# Ugt2b34l1 (UDP-glucuronosyltransferase), Rattus norvegicus [F1LTB8]

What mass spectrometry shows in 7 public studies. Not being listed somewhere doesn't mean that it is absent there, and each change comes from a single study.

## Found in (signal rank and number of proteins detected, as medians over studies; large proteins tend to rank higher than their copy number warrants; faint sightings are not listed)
  primary hepatocytes; no. 570 of 2200 (1 study)
  liver; no. 800 of 3900 (4 studies, 560 to 1300)
  bone marrow mesenchymal stromal cells; no. 4900 of 7300 (1 study)

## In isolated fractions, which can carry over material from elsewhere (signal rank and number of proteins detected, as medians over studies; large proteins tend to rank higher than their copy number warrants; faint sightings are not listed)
  liver, microsomes; no. 750 of 5400 (1 study)